**Phosphoinositide 3-kinase adapter protein 1 (PIK3AP1) in Homo sapiens**

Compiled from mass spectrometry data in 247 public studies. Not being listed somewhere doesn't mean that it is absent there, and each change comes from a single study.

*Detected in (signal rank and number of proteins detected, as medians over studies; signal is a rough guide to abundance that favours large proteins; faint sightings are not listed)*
lymphoma cell lines  #1000 of 9100 (1 study)
pleura  #830 of 5500 (1 study)
imBMEP-A cells  #720 of 3500 (1 study)
RS4;11 cells  #1000 of 5800 (1 study)
SEM cells  #1300 of 8100 (1 study)
intermediate monocytes  #1100 of 4100 (1 study)
B-ALL cells  #750 of 1800 (1 study)
EOL-1 cells  #1400 of 5900 (1 study)
OCI-AML3 cells  #1300 of 5100 (2 studies, 1100 to 1600)
liver spheroids  #1500 of 5900 (1 study)
MV4-11 cells  #1500 of 6300 (6 studies, 1200 to 3700)
CFPAC-1 cells  #930 of 2300 (1 study)
B cells  #1300 of 4400 (2 studies, 860 to 1800)
sputum  #1000 of 2600 (1 study)
ML-2 cells  #1500 of 5800 (1 study)
AML cells  #1600 of 5800 (4 studies, 960 to 2300)
naive B cells  #1200 of 3300 (2 studies, 980 to 1400)
CD34+ hematopoietic stem/progenitor cells  #1800 of 7000 (1 study)
tonsil  #1600 of 5000 (1 study)
exocrine pancreas parenchyma  #1700 of 5900 (1 study)
metastatic pancreatic ductal adenocarcinoma tumor  #1900 of 7000 (1 study)
iPSC-derived microglia  #1800 of 6500 (3 studies, 1500 to 1900)
monocyte-derived macrophages  #1500 of 4300 (7 studies, 130 to 2000)
KM12L4a cells  #1700 of 5600 (1 study)
low-density neutrophils  #1300 of 3200 (1 study)
AML blasts  #1700 of 5800 (2 studies, 1200 to 2200)
enteroids  #1800 of 6300 (1 study)
NB4 cells  #1600 of 4900 (2 studies, 1500 to 1800)
chronic lymphocytic leukemia cells  #1500 of 3800 (3 studies, 1300 to 1900)
Calu-3 cells (Homo sapiens with Severe acute respiratory syndrome coronavirus 2)  #2000 of 7400 (4 studies, 980 to 3700)
liver metastasis  #2000 of 7000 (1 study)
Ramos cells  #1600 of 4500 (5 studies, 1400 to 2900)
skull  #1700 of 5100 (1 study)
U937 cells  #1900 of 5800 (5 studies, 1300 to 2600)
macrophages  #1500 of 3600 (2 studies, 1400 to 1500)
liver  #1700 of 4700 (19 studies, middle half 1400 to 2200)
A2780 cells  #2100 of 7300 (1 study)
blood neutrophils  #1600 of 3900 (8 studies, middle half 1300 to 1800)
monocytes (Homo sapiens with Zika virus)  #1300 of 2800 (1 study)
A-498 cells  #2200 of 7400 (1 study)
pelvis  #1900 of 5400 (1 study)
exocrine pancreas  #2000 of 5800 (2 studies, 1900 to 2000)
vertebra  #2000 of 5700 (1 study)
spleen  #1500 of 3200 (1 study)
intestinal epithelial cell monolayers  #1900 of 5500 (1 study)
JeKo-1 cells  #2000 of 5500 (1 study)
HMy2.C1R cells  #2300 of 7700 (1 study)
leukemic stem/progenitor cells  #2400 of 7800 (1 study)
LOUCY cells  #1600 of 3600 (1 study)
microglia  #2300 of 7200 (1 study)
hepatocytes  #1600 of 3500 (7 studies, 910 to 1900)
THP-1 cells (Homo sapiens with Semliki Forest virus)  #2000 of 4900 (1 study)
monocytes  #1500 of 2900 (4 studies, 1300 to 1900)
THP-1 cells  #2200 of 5900 (13 studies, middle half 1900 to 2200)
bone marrow plasma cells  #2200 of 5900 (1 study)
pancreatic duct-like organoids  #2000 of 5200 (2 studies, 1800 to 2300)
iPSC-derived macrophages  #1900 of 4500 (4 studies, 1400 to 2500)
neutrophils  #1600 of 3000 (4 studies, 1100 to 1800)
Huh7 cells  #2800 of 9000 (4 studies, 440 to 5000)
OCI-AML2 cells  #2300 of 6100 (1 study)
primary hepatocytes  #2200 of 5400 (2 studies, 2100 to 2300)
PLB-985 cells  #2300 of 5900 (1 study)
AsPC-1 cells  #2500 of 6700 (1 study)
U1 cells (Homo sapiens with Human immunodeficiency virus 1)  #2500 of 6400 (1 study)
peripheral blood leukemia cells  #2300 of 5600 (3 studies, 2100 to 2600)
peripheral blood mononuclear cells  #2400 of 6100 (4 studies, 1300 to 3700)
MM6 cells  #2500 of 5900 (1 study)
OCI cells  #1700 of 2900 (1 study)
OCI-Ly1 cells  #2900 of 7900 (1 study)
Merkel cell carcinoma xenograft tumor (Homo sapiens with Mus musculus)  #3400 of 11000 (1 study)
blood  #1900 of 3400 (1 study)
HL-60 cells  #2400 of 5400 (5 studies, 850 to 2500)
PL-21 cells  #2500 of 5700 (1 study)
peripheral blood AML blasts  #2500 of 5500 (1 study)
OCI-AML5 cells  #2600 of 5900 (1 study)
KBM-7 cells  #2900 of 7500 (1 study)
MOLM-13 cells  #3000 of 7600 (2 studies, 1700 to 4300)
LS180 cells  #3600 of 11000 (1 study)
hepatocyte spheroids  #2100 of 3400 (2 studies, 1700 to 2500)
SK-MEL-28 cells  #3800 of 11000 (1 study)
Kasumi-1 cells  #2600 of 5000 (2 studies, 2100 to 3000)
pelvis bone marrow  #2700 of 5500 (1 study)
mobilized peripheral blood CD34+ cells  #3300 of 8300 (1 study)
pancreatic tumor  #3400 of 8200 (2 studies, 2400 to 4300)
Mono-Mac-6 cells  #2900 of 6000 (1 study)
1321N1 cells  #3900 of 11000 (1 study)
pancreatic stroma  #2800 of 5300 (1 study)
Calu-3 cells  #3300 of 7400 (2 studies, 2200 to 4400)
KM12SM cells  #3100 of 6700 (1 study)
NALM-6 cells  #3500 of 8100 (1 study)
SET-2 cells  #3000 of 5900 (1 study)
KG-1 cells  #3000 of 6000 (1 study)
jejunal enteroids  #3200 of 6700 (1 study)
head and neck squamous cell carcinoma tumor  #3800 of 9200 (1 study)
melanoma  #3400 of 7400 (2 studies, 1700 to 5000)
SIG-M5 cells  #3000 of 5800 (1 study)
MEG-01 cells  #3400 of 7300 (2 studies, 3000 to 3800)
SKM-1 cells  #3100 of 6000 (1 study)
kidney tubulointerstitium  #3300 of 6800 (1 study)
SD-1 cells  #3100 of 5700 (1 study)
HepG2 cells  #3700 of 8300 (2 studies, 1900 to 5600)
KM12C cells  #3400 of 6800 (1 study)
bronchoalveolar lavage fluid  #2800 of 4600 (1 study)
vertebra bone marrow  #3100 of 5400 (1 study)
pancreas  #3300 of 6200 (3 studies, 3100 to 4000)
Burkitt lymphoma tumor  #2900 of 4900 (1 study)
intestinal organoid monolayers (Homo sapiens with microbial community)  #3400 of 6300 (1 study)
trophectoderm-like cells  #4000 of 8600 (1 study)
pancreatic islets  #3300 of 5800 (2 studies, 2200 to 4400)
A549 cells  #3900 of 7800 (2 studies, 3300 to 4400)
D283 Med cells  #4300 of 9600 (1 study)
UT-7 cells  #3400 of 5900 (1 study)
HCT116 cells  #3500 of 6000 (5 studies, 1600 to 6900)
MM1 cells  #3600 of 6400 (2 studies, 3500 to 3800)
kidney cortex  #3700 of 6200 (1 study)
prostate cancer cells  #4600 of 9600 (1 study)
CD8+ CAR-T cells  #3800 of 6400 (1 study)
PSN1 cells  #4500 of 8900 (1 study)
TEX cells  #3900 of 6800 (1 study)
MDA-MB-468 cells  #5100 of 11000 (1 study)
THP-1 macrophages (Homo sapiens with Vaccinia virus)  #4200 of 7200 (1 study)
gastric cancer cell lines  #4300 of 7500 (1 study)
THP-1 macrophages  #3700 of 5500 (3 studies, 3300 to 4000)
KM12 cells  #4100 of 6700 (1 study)
ME-1 cells  #3900 of 5800 (1 study)
HT-29 cells  #5100 of 9400 (2 studies, 3900 to 6300)
colon organoids  #4600 of 7500 (1 study)
mesenchymal stem cells  #4700 of 7500 (1 study)
lung  #5400 of 9800 (2 studies, 5000 to 5800)
transplanted colon organoids  #4600 of 6700 (1 study)
OPM-2 cells  #5100 of 8100 (1 study)
LS1034 cells  #5200 of 7900 (1 study)
SH-SY5Y cells  #5400 of 8400 (1 study)
colorectal tumor  #5900 of 10000 (1 study)
HEK293T cells  #5600 of 8500 (3 studies, 5200 to 5900)
SNU-C5 cells (Homo sapiens with Escherichia coli)  #6300 of 9100 (1 study)

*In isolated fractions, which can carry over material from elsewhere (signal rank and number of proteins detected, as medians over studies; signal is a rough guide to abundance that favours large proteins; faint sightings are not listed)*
BEL-1 cells, cell surface  #620 of 2300 (1 study)

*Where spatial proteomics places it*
cytosol  HEK293 cells, THP-1 cells
cytosol, including cytoskeleton  HCC827 cells

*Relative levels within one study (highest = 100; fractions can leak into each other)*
haematopoietic and lymphoid cancer cell lines 100, biliary tract cancer cell lines 33, large intestine cancer cell lines 28, kidney cancer cell lines 24, down to thyroid cancer cells 8
hepatocytes 100, Kupffer cells 32
BEL-1 cells cell surface 100, REH cells cell surface 61, BV-173 cells cell surface 40, KOPN-8 cells cell surface 27, down to RS4;11 cells cell surface 7
OCI-AML3 cells 100, RS4;11 cells 99, MV4-11 cells 81, EOL-1 cells 66, down to KG-1a cells 5
COG-LL-394h cells 100, Kasumi-10 cells 90, MHH-CALL-4 cells 90, 380 cells 83, down to Jurkat cells 11
AsPC-1 cells 100, SW1990 cells 2

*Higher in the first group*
human A549 lung epithelial cells carrying an ISG15-promoter Renilla reporter (AIR cells) | IFN-beta deltaS13 10x vs mock | 9x (n=3)
human A549 lung epithelial cells carrying an ISG15-promoter Renilla reporter (AIR cells) | IFN-beta deltaS13 vs wild-type IFN-beta, both at 1x dose | 3.8x (n=3)
primary B cells isolated from human peripheral blood and cultured | EBV infection (2 days) vs uninfected | 1.5x (n=3)
chromatin fraction of human BLaER1 cells | 24 h after induction vs uninduced, both DMSO vehicle | 2.7x (n=3)
human Calu-3 cells | SARS-CoV-2 infection (24 h) vs mock | 1.9x (n=3)
human Calu-3 lung adenocarcinoma cells | ancestral SARS-CoV-2 (3 days) vs UV-inactivated ancestral virus | 1.5x (n=3)
human Calu-3 lung adenocarcinoma cells | ancestral SARS-CoV-2 (3 days) vs not infected | 1.5x (n=3)
human Calu-3 lung adenocarcinoma cells | alpha variant SARS-CoV-2 (3 days) vs not infected | 1.4x (n=3)
human CHLA-10 Ewing sarcoma cells with doxycycline-inducible EWSR1-FLI1 shRNA | doxycycline-induced EWSR1-FLI1 knockdown vs untreated | 1.6x (n=3)
cultured human cells | covalent PIN1 inhibitor CL71 vs DMSO | 1.3x (n=2)
cultured human cells | covalent PIN1 inhibitor CL74 vs DMSO | 1.3x (n=2)
human HAP1 cells | IFNα2a vs untreated, in USP18 knockout | quantified only in KO + IFN (n=3)
human HCC827 lung adenocarcinoma cells | gefitinib-resistant HCC827/GR vs parental HCC827 | 2.4x (n=3)
CD34-positive hematopoietic stem cells from mobilized peripheral blood of healthy donors, expanded in vitro | 14 days on 3D PDMS scaffolds vs day 0 | 2.5x (n=4)
macrophages differentiated from human induced pluripotent stem cells | IFNγ plus LPS (48 h) vs untreated | 2.9x (n=3)
macrophages differentiated from human induced pluripotent stem cells | IFNγ plus LPS vs IL-4 (48 h) | 4.9x (n=3)
human iPSC-derived macrophages (KOLF2 line) differentiated in culture | LPS (24 h) vs unstimulated | 2.1x (n=3)
human iPSC-derived microglia from healthy control lines | LPS (100 ng/ml, 24 h) vs untreated | 9.2x (n=2, technical repeats)
human iPSC-derived microglia-like cells | 1000 nM PTN vs untreated | 1.6x (n=4)
mitochondria isolated from COX4I1-knockout human MOLM-13 leukemia cells | wild-type COX4I1 cDNA vs empty vector | 1.9x (n=3)
in vitro polarized macrophages derived from blood monocytes of healthy donors | M1 polarization (LPS + IFN-gamma) vs M2 polarization (IL-4 + IL-13) | 1.7x (n=3)
monocyte-derived myeloid cells from healthy human blood donors | CAF-induced MDSC vs immature dendritic cells | 1.7x (n=3)
human NCI-H1944 lung adenocarcinoma cells | IFN-γ (24 h) vs no IFN-γ, both with negative control siRNA | 1.4x (n=3)
human NCI-H1944 lung adenocarcinoma cells | IFN-γ (48 h) vs no IFN-γ, both with negative control siRNA | 1.5x (n=3)
human NCI-H1944 lung adenocarcinoma cells | IFN-γ (24 h) vs no IFN-γ, both with PTP4A1 siRNA | 1.4x (n=3)
human NCI-H1944 lung adenocarcinoma cells | IFN-γ (48 h) vs no IFN-γ, both with PTP4A1 siRNA | 1.3x (n=3)
human OMM2.5 uveal melanoma cells expressing Cas9 with a doxycycline-inducible CDS2 sgRNA | doxycycline-induced CDS2 knockout vs DMSO vehicle | 1.3x (n=3)
human pancreatic ductal adenocarcinoma cells | JWJ-01-306 (3 days) vs DMSO | 1.7x (n=3)
human PaTu-8902 pancreatic cancer cells | 500 nM brequinar (7 days) vs DMSO | 1.3x (n=3)
human SH-SY5Y neuroblastoma cells | differentiation for 10 days vs undifferentiated, wild type | 1.6x (n=3)
human SW1222 colorectal cancer cells | hypoxia vs normoxia, both at pH 7.4 | 2.6x (n=3)
human THP-1 monocytic cells | 40 nM bis-HTE-dd-cGAMP for 18 h vs untreated | 2.7x (n=4)
PMA-differentiated human THP-1 macrophages | heat-inactivated MVA (12 h) vs mock-infected (12 h) | 1.4x (n=2)
PMA-differentiated human THP-1 macrophages | M1-like polarization (IFN-gamma + LPS) vs M0 macrophages | 1.6x (n=3)
human TOV-112D ovarian cancer cells treated with transfection reagent | tRNALeu(TAA) transfection vs no tRNA, both with 100 nM camptothecin | 1.5x (n=3)
human U1 promonocytic cells latently infected with HIV-1 | DON vs untreated | 1.4x (n=3)
human U251 glioblastoma cells under continuous temozolomide treatment | temozolomide for 3 days vs untreated | 1.8x (n=5)
human U251 glioblastoma cells under continuous temozolomide treatment | temozolomide for 6 days vs untreated | 2.3x (n=5)
human U251 glioblastoma cells under continuous temozolomide treatment | temozolomide for 10 days vs untreated | 1.8x (n=5)
human VCaP prostate cancer cells after 2 days in hormone-deprived medium | 1 nM R1881 for 14 h vs DMSO | 2.1x (n=3)
human VCaP prostate cancer cells after 2 days in hormone-deprived medium | 1 nM R1881 for 28 h vs DMSO | 2.7x (n=3)

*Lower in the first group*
adrenal gland tissue from children | adrenocortical tumour vs normal adrenal tissue | 2x (n=32)
primary B cells isolated from human peripheral blood and cultured | EBV infection (14 days) vs uninfected | 1.5x (n=3)
primary B cells isolated from human peripheral blood and cultured | EBV infection (28 days) vs uninfected | 2.2x (n=3)
primary chronic lymphocytic leukemia B cells from peripheral blood of patients, cultured ex vivo | 24 h after BCR stimulation vs before stimulation | 1.7x (n=6)
primary chronic lymphocytic leukemia B cells from peripheral blood of patients, cultured ex vivo | 96 h after BCR stimulation vs before stimulation | 2.7x (n=6)
human neural stem cells differentiated in culture for 14 days vs human neural stem cells in culture | 14 days of differentiation (PBS) vs undifferentiated | 2.4x (n=3)
microdissected parenchymal regions of pancreas from pancreatic ductal adenocarcinoma patients | neoplastic parenchyma vs histologically healthy acinar parenchyma | 2.5x (n=9)
human imBMEP-A immortalized bone marrow erythroid progenitor cells | day 7 vs day 0 of differentiation | 4.1x (n=8)
H9 human embryonic stem cells differentiating into induced neurons by NGN2 induction | day 2 vs day 0 of neuronal differentiation | 1.5x (n=2)
H9 human embryonic stem cells differentiating into induced neurons by NGN2 induction | day 4 vs day 0 of neuronal differentiation | 2.6x (n=2)
H9 human embryonic stem cells differentiating into induced neurons by NGN2 induction | day 6 vs day 0 of neuronal differentiation | 2.6x (n=2)
H9 human embryonic stem cells differentiating into induced neurons by NGN2 induction | day 8 vs day 0 of neuronal differentiation | 1.5x (n=2); this study has 2 more such comparisons
human jejunal enteroids derived from adult stem cells | apical-out suspension culture vs Matrigel culture, both in differentiation medium for 6 days | 2.8x (n=4)
human JeKo-1 mantle cell lymphoma cells with CRISPR activation | CTL019 CAR-T cells (3 days) vs no CAR-T cells, non-targeting control | 3.1x (n=3)
liver tissue of hepatocellular carcinoma patients | hepatocellular carcinoma tumor vs matched adjacent non-tumor tissue | 3.4x (n=8)
formalin-fixed paraffin-embedded liver tissue from patients with hepatocellular carcinoma | lymphocyte-rich hepatocellular carcinoma vs adjacent normal tissue | 1.5x (n=13)
human LNCaP cells | compound T (48 h) vs DMSO | 1.7x (n=3)
extracellular vesicles secreted by human MOLM-14 acute myeloid leukemia cells | 100 nM crenolanib vs DMSO control | 1.5x (n=3)
extracellular vesicles secreted by human MOLM-14 acute myeloid leukemia cells | 10 nM crenolanib plus 50 nM HPI-1 vs DMSO control | 1.4x (n=3)
sputum of people with cystic fibrosis | ELX/TEZ/IVA treatment vs baseline before treatment | 2x (n=23)
PMA-differentiated human THP-1 macrophages vs human THP-1 cells | PMA-differentiated M0 macrophages vs undifferentiated THP-1 monocytes | 7.8x (n=3)
human naive pluripotent stem cells differentiated in 2D culture toward trophectoderm | 2% DMSO vs N2B27 medium without DMSO | 2.1x
human U937 promonocytic cells | prostratin vs untreated | 1.5x (n=3)

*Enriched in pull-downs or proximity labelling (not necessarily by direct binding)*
anti-CK1α immunoprecipitates from human cultured cells | wild-type (0 h) CK1α pull-down vs CK1α knockout | 4.9x (n=4)
anti-CK1α immunoprecipitates from human cultured cells | wild-type (2 h) CK1α pull-down vs CK1α knockout | 5.3x (n=4)
anti-FLAG pull-downs from human HCT116 cells | FLAG-KBP1 pull-down vs empty vector | 28x (n=7)
streptavidin pull-downs of biotinylated proteins from human HEK293 DPP9 knockout Flp-In T-REx cells | HA-miniTurboID-DPP9 S730A pull-down vs cells without bait, both with thapsigargin | quantified only in mTB-DPP9 S730A bait (n=2)
pull-downs from the cytoplasmic fraction of DSP-crosslinked human HEK293-F cells | anti-CCT3 IP vs mock IgG IP, cytoplasmic fraction | quantified only in cytoplasm CCT3 (n=4)
Virotrap particles released from human HEK293T cells | GAG-BCAP pull-down vs GAG-eDHFR control | 62000x (n=3)
streptavidin pull-downs from human NB4 promyelocytic leukemia cells differentiated with ATRA for 7 days | BirA-KINDLIN3 vs wild type, both with biotin | 6.6x (n=3)
APEX2 proximity-labelling streptavidin pull-downs from human U2OS Flp-In T-REx cells expressing mitochondria-anchored FRB-FIS1 | APEX2-ULK1-K46I vs APEX2 alone, both tethered to mitochondria | 3.8x (n=3)

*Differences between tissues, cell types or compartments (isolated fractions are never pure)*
archival FFPE triple-negative breast cancer tissue, laser-microdissected cellular neighborhoods | immune-enriched vs tumor-enriched cellular neighborhood | 3.9x higher (n=4)
Homo sapiens | CD8+ T cells vs B cells | quantified only in B cells (n=4)
Homo sapiens | hepatic stellate cells vs hepatocytes | quantified only in Hepatocytes (n=3)
Homo sapiens | liver sinusoidal endothelial cells vs hepatocytes | quantified only in Hepatocytes (n=3)
Homo sapiens | ductal organoids vs exocrine tissue | 9.1x lower (n=2)
Homo sapiens | islets vs exocrine tissue, non-pregnant | 3.1x lower (n=6)

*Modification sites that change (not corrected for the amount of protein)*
K630 ubiquitination (GlyGly on lysine) (Q6ZUJ8): human TMD8 B-cell lymphoma cells expressing analog-sensitive CSK-T266G | 3-IB-PP1 (5 min) vs DMSO | 2.1x higher (n=3)
S174 phosphorylation (Q6ZUJ8): human BL-2 Burkitt lymphoma cells | 30 min anti-IgM stimulation vs unstimulated, both with DMSO solvent | 1.8x higher (n=2)
S572 phosphorylation (Q6ZUJ8): human BL-2 Burkitt lymphoma cells | 30 min anti-IgM stimulation vs unstimulated, both with DMSO solvent | 2.8x higher (n=2)
S575 phosphorylation (Q6ZUJ8): human BL-2 Burkitt lymphoma cells | 30 min anti-IgM stimulation vs unstimulated, both with DMSO solvent | 2.4x higher (n=2)
S591 phosphorylation (Q6ZUJ8): human BL-2 Burkitt lymphoma cells | 30 min anti-IgM stimulation vs unstimulated, both with DMSO solvent | 1.8x higher (n=2)
S592 phosphorylation (Q6ZUJ8): human BL-2 Burkitt lymphoma cells | 30 min anti-IgM stimulation vs unstimulated, both with DMSO solvent | 1.9x higher (n=2)
S642 phosphorylation (Q6ZUJ8): human BL-2 Burkitt lymphoma cells | 30 min anti-IgM stimulation vs unstimulated, both with DMSO solvent | 1.6x higher (n=2)
S656 phosphorylation (Q6ZUJ8): human BL-2 Burkitt lymphoma cells | 30 min anti-IgM stimulation vs unstimulated, both with DMSO solvent | 2.6x higher (n=2)
S682 phosphorylation (Q6ZUJ8): human BL-2 Burkitt lymphoma cells | 30 min anti-IgM stimulation vs unstimulated, both with DMSO solvent | 2.7x higher (n=2)
S759 phosphorylation (Q6ZUJ8): human ML-1 cells | 10% serum (10 min) vs untreated | 48x lower (n=4)
S772 phosphorylation (Q6ZUJ8): human BL-2 Burkitt lymphoma cells | 30 min anti-IgM stimulation vs unstimulated, both with DMSO solvent | 1.5x higher (n=2)
S785 phosphorylation (Q6ZUJ8): human BL-2 Burkitt lymphoma cells | 30 min anti-IgM stimulation vs unstimulated, both with DMSO solvent | 2.9x higher (n=2)
Y230 phosphorylation (Q6ZUJ8): human BL-2 Burkitt lymphoma cells | 30 min anti-IgM stimulation vs unstimulated, both with DMSO solvent | 1.4x higher (n=2)
Y419 tyrosine phosphorylation (Q6ZUJ8): human DOHH2 B-cell lymphoma cells | CSK inhibitor (15 min) vs DMSO | 1.6x lower (n=3)
Y419 tyrosine phosphorylation (Q6ZUJ8): human DOHH2 B-cell lymphoma cells | CSK inhibitor (120 min) vs DMSO | 3.5x lower (n=3)
Y419 tyrosine phosphorylation (Q6ZUJ8): human HBL1 B-cell lymphoma cells | CSK inhibitor (15 min) vs DMSO | 3.3x lower (n=3)
Y419 tyrosine phosphorylation (Q6ZUJ8): human HBL1 B-cell lymphoma cells | CSK inhibitor (120 min) vs DMSO | 3x lower (n=3)
Y419 tyrosine phosphorylation (Q6ZUJ8): human TMD8 B-cell lymphoma cells expressing analog-sensitive CSK-T266G | 3-IB-PP1 (120 min) vs DMSO | 2x lower (n=2)
Y570 phosphorylation (Q6ZUJ8): human BL-2 Burkitt lymphoma cells | 30 min anti-IgM stimulation vs unstimulated, both with DMSO solvent | 2.9x higher (n=2)
Y570 tyrosine phosphorylation (Q6ZUJ8): human DOHH2 B-cell lymphoma cells | CSK inhibitor (120 min) vs DMSO | 2.8x lower (n=3)
Y570 tyrosine phosphorylation (Q6ZUJ8): human HBL1 B-cell lymphoma cells | CSK inhibitor (15 min) vs DMSO | 1.8x lower (n=3)
Y570 tyrosine phosphorylation (Q6ZUJ8): human HBL1 B-cell lymphoma cells | CSK inhibitor (120 min) vs DMSO | 2.3x lower (n=3)
Y570 phosphorylation (Q6ZUJ8): human HCT116 colorectal carcinoma cells | regorafenib, vemurafenib and GDC-0994 combination vs vehicle | 3.8x lower (n=2)
Y570 tyrosine phosphorylation (Q6ZUJ8): human TMD8 B-cell lymphoma cells expressing analog-sensitive CSK-T266G | 3-IB-PP1 (15 min) vs DMSO | 1.5x higher (n=2)
Y570 tyrosine phosphorylation (Q6ZUJ8): human TMD8 B-cell lymphoma cells | CSK inhibitor (15 min) vs DMSO | 2.6x higher (n=3)
Y570 tyrosine phosphorylation (Q6ZUJ8): human TMD8 B-cell lymphoma cells | CSK inhibitor (120 min) vs DMSO | 2.8x lower (n=3)
Y594 tyrosine phosphorylation (Q6ZUJ8): human TMD8 B-cell lymphoma cells expressing analog-sensitive CSK-T266G | 3-IB-PP1 (120 min) vs DMSO | 1.8x lower (n=2)
Y694 phosphorylation (Q6ZUJ8): human BL-2 Burkitt lymphoma cells | 30 min anti-IgM stimulation vs unstimulated, both with DMSO solvent | 2.3x higher (n=2)
Y694 tyrosine phosphorylation (Q6ZUJ8): human DOHH2 B-cell lymphoma cells | CSK inhibitor (15 min) vs DMSO | 1.6x higher (n=3)
Y694 tyrosine phosphorylation (Q6ZUJ8): human DOHH2 B-cell lymphoma cells | CSK inhibitor (120 min) vs DMSO | 1.8x lower (n=3)
Y694 tyrosine phosphorylation (Q6ZUJ8): human HBL1 B-cell lymphoma cells | CSK inhibitor (120 min) vs DMSO | 2.1x lower (n=3)
Y694 phosphotyrosine (pY-IP enriched phosphorylation) (Q6ZUJ8): human MV4-11 leukemia cells | 100 nM midostaurin vs vehicle | 2.9x lower (n=2)
Y694 phosphotyrosine (pY-IP enriched phosphorylation) (Q6ZUJ8): human MV4-11 leukemia cells | 10000 nM midostaurin vs vehicle | 4.3x lower (n=2)
Y694 phosphotyrosine (Q6ZUJ8): human TMD8 lymphoma cells expressing BTK | BTK L528W vs wild-type BTK, both DMSO-treated | 1.4x higher (n=2)
Y694 tyrosine phosphorylation (Q6ZUJ8): human TMD8 B-cell lymphoma cells expressing analog-sensitive CSK-T266G | 3-IB-PP1 (120 min) vs DMSO | 1.8x lower (n=2)
Y694 tyrosine phosphorylation (Q6ZUJ8): human TMD8 B-cell lymphoma cells | CSK inhibitor (120 min) vs DMSO | 6.3x lower (n=3)